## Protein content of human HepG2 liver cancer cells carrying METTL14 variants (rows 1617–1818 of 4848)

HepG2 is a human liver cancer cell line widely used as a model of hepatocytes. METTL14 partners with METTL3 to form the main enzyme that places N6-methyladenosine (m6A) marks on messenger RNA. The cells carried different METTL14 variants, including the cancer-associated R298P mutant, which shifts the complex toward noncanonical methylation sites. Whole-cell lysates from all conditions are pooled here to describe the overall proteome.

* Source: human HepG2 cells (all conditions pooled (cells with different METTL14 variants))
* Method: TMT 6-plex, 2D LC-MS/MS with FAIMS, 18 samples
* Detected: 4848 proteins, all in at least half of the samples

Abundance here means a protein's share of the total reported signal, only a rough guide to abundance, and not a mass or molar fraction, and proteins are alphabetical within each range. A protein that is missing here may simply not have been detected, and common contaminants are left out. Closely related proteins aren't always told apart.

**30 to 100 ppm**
Gene name,Protein
AARS2,"Alanine--tRNA ligase, mitochondrial"
AASDHPPT,L-aminoadipate-semialdehyde dehydrogenase-phosphopantetheinyl transferase
ABCB1,ATP-dependent translocase ABCB1
ABCC1,Multidrug resistance-associated protein 1
ABHD10,"Palmitoyl-protein thioesterase ABHD10, mitochondrial"
ACAD9,"Complex I assembly factor ACAD9, mitochondrial"
ALG1,Chitobiosyldiphosphodolichol beta-mannosyltransferase
AMBP,Protein AMBP
AMT,"Aminomethyltransferase, mitochondrial"
AP2A2,AP-2 complex subunit alpha-2
AP2M1,AP-2 complex subunit mu
AP2S1,AP-2 complex subunit sigma
AP3D1,AP-3 complex subunit delta-1
AP3M1,AP-3 complex subunit mu-1
API5,Apoptosis inhibitor 5
ARPC1A,Actin-related protein 2/3 complex subunit 1A
ASPH,Aspartyl/asparaginyl beta-hydroxylase
ATP5F1EP2/ATP5F1E,"ATP synthase subunit epsilon-like protein, mitochondrial"
ATP6V1G1,V-type proton ATPase subunit G 1
ATP6V1H,V-type proton ATPase subunit H
ATPAF2,ATP synthase mitochondrial F1 complex assembly factor 2
BANF1,Barrier-to-autointegration factor
BCR,Breakpoint cluster region protein
BTF3L4,Transcription factor BTF3 homolog 4
C2orf72,Uncharacterized protein C2orf72
CAST,Calpastatin
CBFB,Core-binding factor subunit beta
CBS,Cystathionine beta-synthase
CBX1,Chromobox protein homolog 1
CDK5RAP3,CDK5 regulatory subunit-associated protein 3
CHMP4A,Charged multivesicular body protein 4a
CHMP5,Charged multivesicular body protein 5
COG2,Conserved oligomeric Golgi complex subunit 2
COPG2,Coatomer subunit gamma-2
COPS3,COP9 signalosome complex subunit 3
COX4I1,"Cytochrome c oxidase subunit 4 isoform 1, mitochondrial"
COX6B1,Cytochrome c oxidase subunit 6B1
CPS1,"Carbamoyl-phosphate synthase [ammonia], mitochondrial"
CPT2,"Carnitine O-palmitoyltransferase 2, mitochondrial"
CUL7,Cullin-7
CWF19L1,CWF19-like protein 1
CYRIB,CYFIP-related Rac1 interactor B
CZIB,CXXC motif containing zinc binding protein
DBN1,Drebrin
DFFA,DNA fragmentation factor subunit alpha
DHCR7,7-dehydrocholesterol reductase
DKC1,H/ACA ribonucleoprotein complex subunit DKC1
DLG1,Disks large homolog 1
DMD,Dystrophin
DNAH8,Dynein axonemal heavy chain 8
DNPH1,5-hydroxymethyl-dUMP N-hydrolase
DPP9,Dipeptidyl peptidase 9
DRG1,Developmentally-regulated GTP-binding protein 1
DYNC1I2,Cytoplasmic dynein 1 intermediate chain 2
ECHDC1,Ethylmalonyl-CoA decarboxylase
ECI2,Enoyl-CoA delta isomerase 2
EIF2A,Eukaryotic translation initiation factor 2A
EIF2B2,Translation initiation factor eIF2B subunit beta
EIF2B3,Translation initiation factor eIF2B subunit gamma
EIF2B4,Translation initiation factor eIF2B subunit delta
ELMOD2,ELMO domain-containing protein 2
ELOC,Elongin-C
ENAH,Protein enabled homolog
ENTPD5,Nucleoside diphosphate phosphatase ENTPD5
EPCAM,Epithelial cell adhesion molecule
ERGIC1,Endoplasmic reticulum-Golgi intermediate compartment protein 1
ESYT2,Extended synaptotagmin-2
FAF1,FAS-associated factor 1
FAM162A,Protein FAM162A
FKBP2,Peptidyl-prolyl cis-trans isomerase FKBP2
FLNC,Filamin-C
FLOT2,Flotillin-2
FN1,Fibronectin
FN3K,Fructosamine-3-kinase
FNTA,Protein farnesyltransferase/geranylgeranyltransferase type-1 subunit alpha
FRAS1,Extracellular matrix organizing protein FRAS1
FUCA2,Plasma alpha-L-fucosidase
GAMT,Guanidinoacetate N-methyltransferase
GCLM,Glutamate--cysteine ligase regulatory subunit
GET3,ATPase GET3
GGA2,ADP-ribosylation factor-binding protein GGA2
GINS4,DNA replication complex GINS protein SLD5
GNAI3,Guanine nucleotide-binding protein G(i) subunit alpha-3
GNL1,Guanine nucleotide-binding protein-like 1
GNPAT,Dihydroxyacetone phosphate acyltransferase
GOLGA4,Golgin subfamily A member 4
GOLIM4,Golgi integral membrane protein 4
GSTK1,Glutathione S-transferase kappa 1
GTF3C1,General transcription factor 3C polypeptide 1
HMBS,Porphobilinogen deaminase
HNRNPDL,Heterogeneous nuclear ribonucleoprotein D-like
HNRNPLL,Heterogeneous nuclear ribonucleoprotein L-like
HTT,Huntingtin
ITGA1,Integrin alpha-1
JPT2,Jupiter microtubule associated homolog 2
KIF13B,Kinesin-like protein KIF13B
LMNA,Prelamin-A/C
LPP,Lipoma-preferred partner
LRRC40,Leucine-rich repeat-containing protein 40
LSM14A,Protein LSM14 homolog A
LSM7,U6 snRNA-associated Sm-like protein LSm7
MACF1,"Microtubule-actin cross-linking factor 1, isoforms 1/2/3/4/5"
MAGED2,Melanoma-associated antigen D2
MAGOH,Protein mago nashi homolog
MAN2A1,Alpha-mannosidase 2
MCCC1,"Methylcrotonoyl-CoA carboxylase subunit alpha, mitochondrial"
MINPP1,Multiple inositol polyphosphate phosphatase 1
MIPEP,Mitochondrial intermediate peptidase
MOB1A,MOB kinase activator 1A
MOB4,MOB-like protein phocein
MRPL1,Large ribosomal subunit protein uL1m
MRPL15,Large ribosomal subunit protein uL15m
MRPL24,Large ribosomal subunit protein uL24m
MRPL43,Large ribosomal subunit protein mL43
MRPL46,Large ribosomal subunit protein mL46
MRPL50,Large ribosomal subunit protein mL50
MRPL57,Large ribosomal subunit protein mL63
MRPS26,Small ribosomal subunit protein mS26
MYCBP,c-Myc-binding protein
MYO1C,Unconventional myosin-Ic
NCAPD2,Condensin complex subunit 1
NDUFS3,"NADH dehydrogenase [ubiquinone] iron-sulfur protein 3, mitochondrial"
NELFCD,Negative elongation factor C/D
NENF,Neudesin
NFS1,Cysteine desulfurase
NHLRC2,NHL repeat-containing protein 2
NIBAN2,Protein Niban 2
NOP9,Nucleolar protein 9
NT5DC2,5'-nucleotidase domain-containing protein 2
NUBP1,Cytosolic Fe-S cluster assembly factor NUBP1
NUP37,Nucleoporin Nup37
NUP50,Nuclear pore complex protein Nup50
NUP85,Nuclear pore complex protein Nup85
NXF1,Nuclear RNA export factor 1
OBSL1,Obscurin-like protein 1
OS9,Protein OS-9
PCNP,PEST proteolytic signal-containing nuclear protein
PDCD6,Programmed cell death protein 6
PEA15,Astrocytic phosphoprotein PEA-15
PGC,Gastricsin
POTEJ,POTE ankyrin domain family member J
PPP4R3B,Serine/threonine-protein phosphatase 4 regulatory subunit 3B
PRPF31,U4/U6 small nuclear ribonucleoprotein Prp31
PRPF40A,Pre-mRNA-processing factor 40 homolog A
PSME4,Proteasome activator complex subunit 4
PSMG1,Proteasome assembly chaperone 1
PTPN23,Tyrosine-protein phosphatase non-receptor type 23
RAB3GAP1,Rab3 GTPase-activating protein catalytic subunit
RAB4A,Ras-related protein Rab-4A
RAE1,mRNA export factor RAE1
RANBP3,Ran-binding protein 3
RBM14,RNA-binding protein 14
RBM17,Splicing factor 45
RDH11,Retinol dehydrogenase 11
REEP5,Receptor expression-enhancing protein 5
RELA,Transcription factor p65
REXO2,"Oligoribonuclease, mitochondrial"
RFC4,Replication factor C subunit 4
RPA3,Replication protein A 14 kDa subunit
RTF1,RNA polymerase-associated protein RTF1 homolog
SAR1B,Small COPII coat GTPase SAR1B
SCARB1,Scavenger receptor class B member 1
SEC61A1/SEC61A2,Protein transport protein Sec61 subunit alpha isoform 1
SELENOF,Selenoprotein F
SF3B4,Splicing factor 3B subunit 4
SHPK,Sedoheptulokinase
SLC1A4,Neutral amino acid transporter A
SLC25A1,"Tricarboxylate transport protein, mitochondrial"
SLK,STE20-like serine/threonine-protein kinase
SMAP,Small acidic protein
SMC3,Structural maintenance of chromosomes protein 3
SNRNP40,U5 small nuclear ribonucleoprotein 40 kDa protein
SNU13,NHP2-like protein 1
SPCS3,Signal peptidase complex subunit 3
SPRYD4,SPRY domain-containing protein 4
SRPRB,Signal recognition particle receptor subunit beta
STAMBP,STAM-binding protein
STOM,Stomatin
STXBP2,Syntaxin-binding protein 2
TARDBP,TAR DNA-binding protein 43
TARS2,"Threonine--tRNA ligase, mitochondrial"
TBC1D24,TBC1 domain family member 24
TBCE,Tubulin-specific chaperone E
TES,Testin
TGOLN2,Trans-Golgi network integral membrane protein 2
TMED5,Transmembrane emp24 domain-containing protein 5
TOP1,DNA topoisomerase 1
TRAPPC3,Trafficking protein particle complex subunit 3
TRMT112,Multifunctional methyltransferase subunit TRM112-like protein
TRMT6,tRNA (adenine(58)-N(1))-methyltransferase non-catalytic subunit TRM6
TSR1,Pre-rRNA-processing protein TSR1 homolog
TXNRD2,"Thioredoxin reductase 2, mitochondrial"
U2AF1/U2AF1L4,Splicing factor U2AF 35 kDa subunit
UBE2D3,Ubiquitin-conjugating enzyme E2 D3
UBR7,Putative E3 ubiquitin-protein ligase UBR7
UFM1,Ubiquitin-fold modifier 1
UROD,Uroporphyrinogen decarboxylase
USP24,Ubiquitin carboxyl-terminal hydrolase 24
USP39,Ubiquitin carboxyl-terminal hydrolase 39
WRNIP1,ATPase WRNIP1
YARS2,"Tyrosine--tRNA ligase, mitochondrial"
YIPF4,Protein YIPF4